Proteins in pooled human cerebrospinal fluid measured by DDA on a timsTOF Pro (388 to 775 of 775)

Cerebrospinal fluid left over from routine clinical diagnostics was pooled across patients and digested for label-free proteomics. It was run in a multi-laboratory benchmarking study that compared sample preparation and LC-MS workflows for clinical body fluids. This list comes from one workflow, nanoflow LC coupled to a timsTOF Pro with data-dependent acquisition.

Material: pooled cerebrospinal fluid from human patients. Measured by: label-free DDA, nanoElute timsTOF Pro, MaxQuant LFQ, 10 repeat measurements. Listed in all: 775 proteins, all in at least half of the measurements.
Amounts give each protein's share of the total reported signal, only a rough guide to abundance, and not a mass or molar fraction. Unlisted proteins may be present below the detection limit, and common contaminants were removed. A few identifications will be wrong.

* ADGRB1, Adhesion G protein-coupled receptor B1	140 ppm
* IGKV1-16, Immunoglobulin kappa variable 1-16	140 ppm, found in 9 of 10
* MRC1, Macrophage mannose receptor 1	140 ppm
* HYOU1, Hypoxia up-regulated protein 1	140 ppm
* ASAH1, Acid ceramidase	140 ppm
* FBN1, Fibrillin-1	140 ppm
* GAS6, Growth arrest-specific protein 6	140 ppm
* PCDH17, Protocadherin-17	140 ppm
* IDS, Iduronate 2-sulfatase	140 ppm
* SEMA3G, Semaphorin-3G	140 ppm
* OLFM1, Noelin	140 ppm
* SPOCK3, Testican-3	140 ppm
* FGFR2, Fibroblast growth factor receptor 2	140 ppm
* PLD4, 5'-3' exonuclease PLD4	140 ppm
* PCSK1, Neuroendocrine convertase 1	140 ppm, found in 9 of 10
* CADM2, Cell adhesion molecule 2	140 ppm
* CDH13, Cadherin-13	140 ppm
* FSTL4, Follistatin-related protein 4	140 ppm
* GRIA4, Glutamate receptor 4	130 ppm
* YWHAE, 14-3-3 protein epsilon	130 ppm
* PODXL2, Podocalyxin-like protein 2	130 ppm
* NAXE, NAD(P)H-hydrate epimerase	130 ppm
* MSTN, Growth/differentiation factor 8	130 ppm
* GSTP1, Glutathione S-transferase P	130 ppm
* HEXB, Beta-hexosaminidase subunit beta	130 ppm
* IGSF8, Immunoglobulin superfamily member 8	130 ppm
* MXRA7, Matrix-remodeling-associated protein 7	130 ppm, found in 9 of 10
* COL3A1, Collagen alpha-1(III) chain	130 ppm
* THBS4, Thrombospondin-4	130 ppm
* NTNG1, Netrin-G1	130 ppm
* SEMA4B, Semaphorin-4B	130 ppm
* DCC, Netrin receptor DCC	130 ppm
* MIA, Melanoma-derived growth regulatory protein	130 ppm
* PROCR, Endothelial protein C receptor	130 ppm
* CCN2, CCN family member 2	130 ppm
* HLA-C, HLA class I histocompatibility antigen, C alpha chain	130 ppm
* FOLR1, Folate receptor alpha	130 ppm
* ZP2, Zona pellucida sperm-binding protein 2	130 ppm
* IGFBP5, Insulin-like growth factor-binding protein 5	120 ppm
* LBP, Lipopolysaccharide-binding protein	120 ppm
* ITIH5, Inter-alpha-trypsin inhibitor heavy chain H5	120 ppm
* IGSF21, Immunoglobulin superfamily member 21	120 ppm, found in 9 of 10
* LAMP2, Lysosome-associated membrane glycoprotein 2	120 ppm
* CFHR3, Complement factor H-related protein 3	120 ppm
* BPNT2, Golgi-resident adenosine 3',5'-bisphosphate 3'-phosphatase	120 ppm
* ITIH3, Inter-alpha-trypsin inhibitor heavy chain H3	120 ppm
* LAMB1, Laminin subunit beta-1	120 ppm
* VSTM2B, V-set and transmembrane domain-containing protein 2B	120 ppm
* LAMC1, Laminin subunit gamma-1	120 ppm
* F9, Coagulation factor IX	120 ppm
* COMP, Cartilage oligomeric matrix protein	120 ppm
* PLD3, 5'-3' exonuclease PLD3	120 ppm
* CD81, CD81 antigen	120 ppm
* HS6ST3, Heparan-sulfate 6-O-sulfotransferase 3	120 ppm
* PROC, Vitamin K-dependent protein C	120 ppm
* DBI, Acyl-CoA-binding protein	120 ppm
* IGHD, Immunoglobulin heavy constant delta	120 ppm
* CTSH, Pro-cathepsin H	120 ppm
* APOB, Apolipoprotein B-100	120 ppm
* CST6, Cystatin-M	120 ppm
* MST1, Hepatocyte growth factor-like protein	120 ppm
* NDRG2, Protein NDRG2	110 ppm
* HSP90B1, Endoplasmin	110 ppm
* GPC1, Glypican-1	110 ppm
* ADGRB2, Adhesion G protein-coupled receptor B2	110 ppm, found in 9 of 10
* NID2, Nidogen-2	110 ppm
* PRG4, Proteoglycan 4	110 ppm
* MAN2A1, Alpha-mannosidase 2	110 ppm
* SDF4, 45 kDa calcium-binding protein	110 ppm
* APOL1, Apolipoprotein L1	110 ppm
* HTRA1, Serine protease HTRA1	110 ppm
* CA11, Carbonic anhydrase-related protein 11	110 ppm
* CDH15, Cadherin-15	110 ppm
* SGCE, Epsilon-sarcoglycan	110 ppm
* PGAM1, Phosphoglycerate mutase 1	110 ppm
* LGALS1, Galectin-1	110 ppm
* PRCP, Lysosomal Pro-X carboxypeptidase	110 ppm
* ENO1, Alpha-enolase	110 ppm
* IGLC7, Immunoglobulin lambda constant 7	110 ppm
* TCN2, Transcobalamin-2	110 ppm
* SLITRK4, SLIT and NTRK-like protein 4	110 ppm
* CPVL, Probable serine carboxypeptidase CPVL	110 ppm
* MEGF9, Multiple epidermal growth factor-like domains protein 9	110 ppm
* CDH11, Cadherin-11	110 ppm
* PGK1, Phosphoglycerate kinase 1	110 ppm
* VCAN, Versican core protein	110 ppm
* MANSC1, MANSC domain-containing protein 1	110 ppm
* PTPRG, Receptor-type tyrosine-protein phosphatase gamma	110 ppm
* CPB2, Carboxypeptidase B2	110 ppm
* IGKV1-5, Immunoglobulin kappa variable 1-5	110 ppm
* NECTIN1, Nectin-1	110 ppm
* RGMB, Repulsive guidance molecule B	110 ppm
* LAMA2, Laminin subunit alpha-2	110 ppm
* PARK7, Parkinson disease protein 7	110 ppm
* DPP7, Dipeptidyl peptidase 2	110 ppm
* DPP6, A-type potassium channel modulatory protein DPP6	100 ppm
* GDI1, Rab GDP dissociation inhibitor alpha	100 ppm
* GAP43, Neuromodulin	100 ppm
* GLDN, Gliomedin	100 ppm
* ICAM5, Intercellular adhesion molecule 5	100 ppm
* PRRT2, Proline-rich transmembrane protein 2	100 ppm, found in 7 of 10
* IGHV1-69D/IGHV1-69, Immunoglobulin heavy variable 1-69D	100 ppm
* NGFR, Tumor necrosis factor receptor superfamily member 16	100 ppm
* PAPLN, Papilin	100 ppm
* NLGN2, Neuroligin-2	100 ppm
* CTSC, Dipeptidyl peptidase 1	100 ppm
* MERTK, Tyrosine-protein kinase Mer	100 ppm
* SEMA6D, Semaphorin-6D	100 ppm
* PTPRF, Receptor-type tyrosine-protein phosphatase F	100 ppm
* PVR, Poliovirus receptor	99 ppm
* NEFL, Neurofilament light polypeptide	99 ppm
* UCHL1, Ubiquitin carboxyl-terminal hydrolase isozyme L1	97 ppm, found in 9 of 10
* SOD2, Superoxide dismutase [Mn], mitochondrial	97 ppm
* CDH4, Cadherin-4	96 ppm
* MOG, Myelin-oligodendrocyte glycoprotein	96 ppm
* AEBP1, Adipocyte enhancer-binding protein 1	95 ppm
* FBLN5, Fibulin-5	94 ppm
* PRELP, Prolargin	93 ppm
* ROBO1, Roundabout homolog 1	93 ppm
* IGHV3-7, Immunoglobulin heavy variable 3-7	92 ppm, found in 9 of 10
* CYTL1, Cytokine-like protein 1	92 ppm
* PCMT1, Protein-L-isoaspartate(D-aspartate) O-methyltransferase	91 ppm
* CNTNAP2, Contactin-associated protein-like 2	91 ppm
* SLPI, Antileukoproteinase	91 ppm
* CD109, CD109 antigen	90 ppm
* SH3BGRL, Adapter SH3BGRL	90 ppm
* CFL1, Cofilin-1	89 ppm
* TGFBR3, Transforming growth factor beta receptor type 3	89 ppm
* AXL, Tyrosine-protein kinase receptor UFO	89 ppm
* COL6A3, Collagen alpha-3(VI) chain	88 ppm
* PLXNB1, Plexin-B1	88 ppm
* THBS2, Thrombospondin-2	87 ppm
* CD248, Endosialin	87 ppm
* HSPA8, Heat shock cognate 71 kDa protein	87 ppm
* EPHA5, Ephrin type-A receptor 5	87 ppm
* SEMA3B, Semaphorin-3B	86 ppm
* KIT, Mast/stem cell growth factor receptor Kit	86 ppm
* IGLON5, IgLON family member 5	85 ppm
* LTBP2, Latent-transforming growth factor beta-binding protein 2	85 ppm
* LINGO1, Leucine-rich repeat and immunoglobulin-like domain-containing nogo receptor-interacting protein 1	84 ppm
* PCDH10, Protocadherin-10	84 ppm
* CDH6, Cadherin-6	84 ppm
* HGFAC, Hepatocyte growth factor activator serine protease	84 ppm
* B3GNT2, N-acetyllactosaminide beta-1,3-N-acetylglucosaminyltransferase 2	83 ppm
* CFP, Properdin	83 ppm
* EPHB6, Ephrin type-B receptor 6	83 ppm
* SELENOP, Selenoprotein P	82 ppm
* SFRP4, Secreted frizzled-related protein 4	81 ppm
* FAM20C, Extracellular serine/threonine protein kinase FAM20C	81 ppm
* SSC5D, Soluble scavenger receptor cysteine-rich domain-containing protein SSC5D	80 ppm
* C4BPA, C4b-binding protein alpha chain	80 ppm
* THBS1, Thrombospondin-1	80 ppm
* APOM, Apolipoprotein M	80 ppm, found in 6 of 10
* TNFRSF21, Tumor necrosis factor receptor superfamily member 21	80 ppm, found in 7 of 10
* CNTN4, Contactin-4	80 ppm
* LAMB2, Laminin subunit beta-2	80 ppm
* LMAN1, Protein ERGIC-53	80 ppm
* NOTCH1, Neurogenic locus notch homolog protein 1	79 ppm
* ANGPTL7, Angiopoietin-related protein 7	79 ppm
* SORT1, Sortilin	79 ppm
* RTN4RL2, Reticulon-4 receptor-like 2	79 ppm
* LCP1, Plastin-2	78 ppm
* FUCA1, Tissue alpha-L-fucosidase	78 ppm
* KLK11, Kallikrein-11	78 ppm
* PDIA3, Protein disulfide-isomerase A3	78 ppm
* HEXA, Beta-hexosaminidase subunit alpha	77 ppm
* NRP1, Neuropilin-1	77 ppm
* CHI3L2, Chitinase-3-like protein 2	77 ppm
* PTPRN, Receptor-type tyrosine-protein phosphatase-like N	77 ppm
* APOC2, Apolipoprotein C-II	77 ppm
* CDH5, Cadherin-5	76 ppm, found in 8 of 10
* CRELD1, Protein disulfide isomerase CRELD1	76 ppm
* CDH8, Cadherin-8	74 ppm
* CANX, Calnexin	74 ppm
* TAFA1, Chemokine-like protein TAFA-1	74 ppm
* PGRMC1, Membrane-associated progesterone receptor component 1	73 ppm
* DSC2, Desmocollin-2	73 ppm
* TAFA2, Chemokine-like protein TAFA-2	72 ppm, found in 9 of 10
* SNED1, Sushi, nidogen and EGF-like domain-containing protein 1	71 ppm
* NRP2, Neuropilin-2	71 ppm
* CAT, Catalase	71 ppm
* EPHA10, Ephrin type-A receptor 10	71 ppm
* TKT, Transketolase	71 ppm
* SORL1, Sortilin-related receptor	70 ppm
* GPI, Glucose-6-phosphate isomerase	70 ppm
* PVALB, Parvalbumin alpha	69 ppm
* CD200, OX-2 membrane glycoprotein	69 ppm
* MSN, Moesin	69 ppm
* CTSO, Cathepsin O	69 ppm
* PCDH9, Protocadherin-9	69 ppm
* BSG, Basigin	69 ppm
* ADM, Pro-adrenomedullin	69 ppm
* IGHV3-72, Immunoglobulin heavy variable 3-72	68 ppm
* PCDH1, Protocadherin-1	68 ppm
* FMOD, Fibromodulin	68 ppm
* JAM2, Junctional adhesion molecule B	67 ppm
* GDF11, Growth/differentiation factor 11	67 ppm, found in 6 of 10
* WFDC1, WAP four-disulfide core domain protein 1	67 ppm, found in 6 of 10
* DEFA3/DEFA1, Neutrophil defensin 3	67 ppm
* CPN2, Carboxypeptidase N subunit 2	67 ppm
* PCSK9, Proprotein convertase subtilisin/kexin type 9	66 ppm, found in 9 of 10
* SPRING1, SREBP regulating gene protein	66 ppm
* FSTL3, Follistatin-related protein 3	66 ppm
* ERAP1, Endoplasmic reticulum aminopeptidase 1	66 ppm
* PLXDC1, Plexin domain-containing protein 1	64 ppm
* NOTCH3, Neurogenic locus notch homolog protein 3	64 ppm
* EPHB2, Ephrin type-B receptor 2	64 ppm
* PPIA, Peptidyl-prolyl cis-trans isomerase A	63 ppm
* LYVE1, Lymphatic vessel endothelial hyaluronic acid receptor 1	62 ppm
* TWSG1, Twisted gastrulation protein homolog 1	62 ppm
* ADAM11, Disintegrin and metalloproteinase domain-containing protein 11	62 ppm
* WBP2, WW domain-binding protein 2	62 ppm
* FRZB, Secreted frizzled-related protein 3	61 ppm, found in 6 of 10
* PRAP1, Proline-rich acidic protein 1	61 ppm
* HEG1, Protein HEG homolog 1	61 ppm
* ATP1A1/ATP1A3/ATP1A2, Sodium/potassium-transporting ATPase subunit alpha-1	60 ppm, found in 9 of 10
* NEFM, Neurofilament medium polypeptide	60 ppm
* MANBA, Beta-mannosidase	60 ppm
* TMEM132C, Transmembrane protein 132C	59 ppm
* MMRN2, Multimerin-2	58 ppm
* YWHAG, 14-3-3 protein gamma	57 ppm
* SCUBE2, Signal peptide, CUB and EGF-like domain-containing protein 2	56 ppm
* TFRC, Transferrin receptor protein 1	56 ppm
* CA4, Carbonic anhydrase 4	54 ppm
* ADAM10, Disintegrin and metalloproteinase domain-containing protein 10	54 ppm
* CNTN6, Contactin-6	54 ppm
* GALNT7, N-acetylgalactosaminyltransferase 7	54 ppm, found in 7 of 10
* OAF, Out at first protein homolog	54 ppm, found in 9 of 10
* CLN5, Bis(monoacylglycero)phosphate synthase CLN5	53 ppm
* MRC2, C-type mannose receptor 2	53 ppm
* CDH10, Cadherin-10	53 ppm
* UNC5C, Netrin receptor UNC5C	52 ppm
* GALNT18, Polypeptide N-acetylgalactosaminyltransferase 18	52 ppm
* SEMA6A, Semaphorin-6A	52 ppm
* SMOC1, SPARC-related modular calcium-binding protein 1	51 ppm
* CBLN1, Cerebellin-1	51 ppm, found in 8 of 10
* PLOD1, Procollagen-lysine,2-oxoglutarate 5-dioxygenase 1	51 ppm
* SCUBE1, Signal peptide, CUB and EGF-like domain-containing protein 1	51 ppm
* TMEM132D, Transmembrane protein 132D	51 ppm
* SLC3A2, Amino acid transporter heavy chain SLC3A2	51 ppm
* RTN4RL1, Reticulon-4 receptor-like 1	51 ppm
* ABI3BP, Target of Nesh-SH3	51 ppm
* TNC, Tenascin	51 ppm
* TMED7, Transmembrane emp24 domain-containing protein 7	51 ppm
* COL6A2, Collagen alpha-2(VI) chain	50 ppm, found in 8 of 10
* TAGLN, Transgelin	49 ppm
* AP2B1, AP-2 complex subunit beta	49 ppm
* GANAB, Neutral alpha-glucosidase AB	48 ppm
* TNFRSF1A, Tumor necrosis factor receptor superfamily member 1A	48 ppm
* TMEM59L, Transmembrane protein 59-like	47 ppm, found in 7 of 10
* BCAM, Basal cell adhesion molecule	47 ppm
* SERPINE2, Glia-derived nexin	47 ppm
* LDLRAD3, Low-density lipoprotein receptor class A domain-containing protein 3	46 ppm, found in 8 of 10
* XYLT1, Xylosyltransferase 1	46 ppm
* CHRD, Chordin	45 ppm
* ADAMTSL2, ADAMTS-like protein 2	45 ppm
* F13B, Coagulation factor XIII B chain	45 ppm
* CACNA2D3, Voltage-dependent calcium channel subunit alpha-2/delta-3	45 ppm
* IGFBPL1, Insulin-like growth factor-binding protein-like 1	44 ppm, found in 9 of 10
* GPLD1, Phosphatidylinositol-glycan-specific phospholipase D	44 ppm
* CACHD1, VWFA and cache domain-containing protein 1	44 ppm
* COLEC12, Collectin-12	44 ppm
* ADAM23, Disintegrin and metalloproteinase domain-containing protein 23	44 ppm
* HBD, Hemoglobin subunit delta	44 ppm
* GOLM2, Protein GOLM2	44 ppm
* TNFRSF14, Tumor necrosis factor receptor superfamily member 14	43 ppm
* NLGN4X/NLGN4Y, Neuroligin-4, X-linked	43 ppm
* GALNT1, Polypeptide N-acetylgalactosaminyltransferase 1	42 ppm
* SIGLEC14/SIGLEC5, Sialic acid-binding Ig-like lectin 14	42 ppm
* ISLR2, Immunoglobulin superfamily containing leucine-rich repeat protein 2	42 ppm
* FBLN7, Fibulin-7	42 ppm
* ADAM9, Disintegrin and metalloproteinase domain-containing protein 9	41 ppm, found in 9 of 10
* EFNA5, Ephrin-A5	41 ppm
* MATN2, Matrilin-2	41 ppm, found in 8 of 10
* ACHE, Acetylcholinesterase	41 ppm
* BLMH, Bleomycin hydrolase	41 ppm, found in 7 of 10
* MFGE8, Lactadherin	41 ppm
* CALCA/CALCB, Calcitonin	41 ppm, found in 9 of 10
* PCDH7, Protocadherin-7	40 ppm
* MXRA8, Matrix remodeling-associated protein 8	40 ppm
* HSPA13, Heat shock 70 kDa protein 13	40 ppm
* ADA2, Adenosine deaminase 2	40 ppm
* CTSF, Cathepsin F	40 ppm
* MT1E, Metallothionein-1E	39 ppm, found in 7 of 10
* GNS, N-acetylglucosamine-6-sulfatase	39 ppm
* CEMIP, Cell migration-inducing and hyaluronan-binding protein	39 ppm
* SNCG, Gamma-synuclein	39 ppm
* SPON2, Spondin-2	39 ppm, found in 8 of 10
* CA10, Carbonic anhydrase-related protein 10	38 ppm
* PLOD3, Multifunctional procollagen lysine hydroxylase and glycosyltransferase LH3	38 ppm, found in 9 of 10
* MLEC, Malectin	38 ppm
* COL5A1, Collagen alpha-1(V) chain	37 ppm
* ST8SIA3, Alpha-N-acetylneuraminate alpha-2,8-sialyltransferase ST8SIA3	37 ppm, found in 9 of 10
* NOTCH2, Neurogenic locus notch homolog protein 2	36 ppm
* SHBG, Sex hormone-binding globulin	36 ppm
* CTSS, Cathepsin S	35 ppm
* IDH1, Isocitrate dehydrogenase [NADP] cytoplasmic	35 ppm
* PCDHGC5, Protocadherin gamma-C5	34 ppm
* UBE2V1, Ubiquitin-conjugating enzyme E2 variant 1	34 ppm, found in 7 of 10
* PLAUR, Urokinase plasminogen activator surface receptor	34 ppm, found in 9 of 10
* PROZ, Vitamin K-dependent protein Z	34 ppm
* CSPG4, Chondroitin sulfate proteoglycan 4	33 ppm
* ACYP2, Acylphosphatase-2	33 ppm, found in 9 of 10
* TAFA5, Chemokine-like protein TAFA-5	33 ppm, found in 8 of 10
* MGAT1, Alpha-1,3-mannosyl-glycoprotein 2-beta-N-acetylglucosaminyltransferase	33 ppm, found in 6 of 10
* MSLN, Mesothelin	33 ppm
* BCHE, Cholinesterase	33 ppm
* VWC2, Brorin	32 ppm, found in 9 of 10
* PLXNB3, Plexin-B3	32 ppm
* LAMA4, Laminin subunit alpha-4	32 ppm, found in 9 of 10
* CACNA2D2, Voltage-dependent calcium channel subunit alpha-2/delta-2	31 ppm
* F11, Coagulation factor XI	31 ppm
* CLSTN2, Calsyntenin-2	31 ppm
* NAGA, Alpha-N-acetylgalactosaminidase	31 ppm, found in 5 of 10
* QSOX2, Sulfhydryl oxidase 2	31 ppm
* TXNDC17, Thioredoxin domain-containing protein 17	30 ppm, found in 9 of 10
* AMY2A/AMY2B, Pancreatic alpha-amylase	30 ppm, found in 7 of 10
* ARSA, Arylsulfatase A	30 ppm
* PBXIP1, Pre-B-cell leukemia transcription factor-interacting protein 1	30 ppm, found in 7 of 10
* COL14A1, Collagen alpha-1(XIV) chain	30 ppm, found in 9 of 10
* PFN1, Profilin-1	30 ppm, found in 8 of 10
* CLEC11A, C-type lectin domain family 11 member A	30 ppm
* PCSK2, Neuroendocrine convertase 2	29 ppm
* GPNMB, Transmembrane glycoprotein NMB	29 ppm, found in 7 of 10
* DGCR2, Integral membrane protein DGCR2/IDD	29 ppm
* PIGR, Polymeric immunoglobulin receptor	29 ppm, found in 9 of 10
* FGL2, Fibroleukin	29 ppm
* STC2, Stanniocalcin-2	28 ppm, found in 8 of 10
* ATP6AP2, Renin receptor	28 ppm, found in 9 of 10
* F13A1, Coagulation factor XIII A chain	28 ppm
* MAN1A2, Mannosyl-oligosaccharide 1,2-alpha-mannosidase IB	28 ppm, found in 7 of 10
* XXYLT1, Xyloside xylosyltransferase 1	28 ppm, found in 9 of 10
* FOLR2/FOLR3, Folate receptor beta	28 ppm, found in 9 of 10
* DLD, Dihydrolipoyl dehydrogenase, mitochondrial	28 ppm
* GLG1, Golgi apparatus protein 1	27 ppm
* CNTN3, Contactin-3	27 ppm, found in 8 of 10
* SORCS1, VPS10 domain-containing receptor SorCS1	27 ppm
* TMEM132B, Transmembrane protein 132B	26 ppm
* FABP3, Fatty acid-binding protein, heart	26 ppm, found in 9 of 10
* B4GALT1, Beta-1,4-galactosyltransferase 1	26 ppm
* PLA2G15, Lysosomal phospholipase A and acyltransferase	26 ppm, found in 6 of 10
* PLBD2, Putative phospholipase B-like 2	26 ppm
* CAMK2D, Calcium/calmodulin-dependent protein kinase type II subunit delta	25 ppm
* FSTL5, Follistatin-related protein 5	25 ppm
* GPC6, Glypican-6	25 ppm
* COL4A2, Collagen alpha-2(IV) chain	25 ppm, found in 5 of 10
* CPM, Carboxypeptidase M	25 ppm
* SEL1L, Protein sel-1 homolog 1	25 ppm, found in 7 of 10
* SLC38A10, Solute carrier family 38 member 10	25 ppm
* SMPDL3B, Acid sphingomyelinase-like phosphodiesterase 3b	24 ppm, found in 9 of 10
* LRP1B, Low-density lipoprotein receptor-related protein 1B	24 ppm
* HSP90AA1, Heat shock protein HSP 90-alpha	24 ppm, found in 5 of 10
* ITGBL1, Integrin beta-like protein 1	24 ppm
* CDH3, Cadherin-3	24 ppm, found in 8 of 10
* GOT2, Aspartate aminotransferase, mitochondrial	24 ppm, found in 6 of 10
* OLFM2, Noelin-2	24 ppm
* S100B, Protein S100-B	24 ppm, found in 9 of 10
* LRP11, Low-density lipoprotein receptor-related protein 11	24 ppm
* MYOC, Myocilin	23 ppm, found in 9 of 10
* EGFR, Epidermal growth factor receptor	23 ppm
* IGKV6-21/IGKV6D-21, Immunoglobulin kappa variable 6-21	23 ppm, found in 6 of 10
* NPEPPS, Puromycin-sensitive aminopeptidase	22 ppm, found in 8 of 10
* CHAD, Chondroadherin	22 ppm
* CEL, Bile salt-activated lipase	22 ppm, found in 9 of 10
* CAMK2A, Calcium/calmodulin-dependent protein kinase type II subunit alpha	22 ppm
* KIAA0319, Dyslexia-associated protein KIAA0319	21 ppm
* SHISA6, Protein shisa-6	20 ppm, found in 7 of 10
* VMO1, Vitelline membrane outer layer protein 1 homolog	20 ppm, found in 8 of 10
* MFAP2, Microfibrillar-associated protein 2	20 ppm, found in 9 of 10
* SLC39A10, Zinc transporter ZIP10	19 ppm, found in 9 of 10
* MAN2B1, Lysosomal alpha-mannosidase	19 ppm
* SORCS3, VPS10 domain-containing receptor SorCS3	19 ppm, found in 9 of 10
* COCH, Cochlin	18 ppm, found in 6 of 10
* ACE, Angiotensin-converting enzyme	18 ppm, found in 9 of 10
* DDAH1, N(G),N(G)-dimethylarginine dimethylaminohydrolase 1	17 ppm, found in 6 of 10
* IGF2R, Cation-independent mannose-6-phosphate receptor	16 ppm
* ENPP6, Glycerophosphocholine cholinephosphodiesterase ENPP6	16 ppm, found in 9 of 10
* SELENOM, Selenoprotein M	16 ppm, found in 7 of 10
* VLDLR, Very low-density lipoprotein receptor	16 ppm
* VIM, Vimentin	16 ppm
* LTA4H, Leukotriene A-4 hydrolase	16 ppm, found in 7 of 10
* RCN1, Reticulocalbin-1	16 ppm, found in 5 of 10
* COL12A1, Collagen alpha-1(XII) chain	15 ppm, found in 8 of 10
* ANGPTL2, Angiopoietin-related protein 2	15 ppm, found in 5 of 10
* LRP8, Low-density lipoprotein receptor-related protein 8	15 ppm, found in 5 of 10
* TRH, Pro-thyrotropin-releasing hormone	13 ppm, found in 6 of 10
* NAGLU, Alpha-N-acetylglucosaminidase	13 ppm, found in 6 of 10
* CFL2, Cofilin-2	12 ppm, found in 7 of 10